# CRK2 – Cyclin-dependent kinase 2 homolog in Plasmodium falciparum [P61075]

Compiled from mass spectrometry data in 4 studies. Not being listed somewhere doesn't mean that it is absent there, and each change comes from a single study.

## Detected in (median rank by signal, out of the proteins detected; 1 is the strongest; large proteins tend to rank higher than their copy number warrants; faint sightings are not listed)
- gametocytes — rank 690 of 4300 (1 study)
- stage V gametocytes — rank 1500 of 2300 (1 study)
- cultured cells — rank 2400 of 3900 (2 studies, 2300 to 2400)
- asexual blood stage (Plasmodium falciparum with Homo sapiens) — rank 3300 of 5900 (1 study)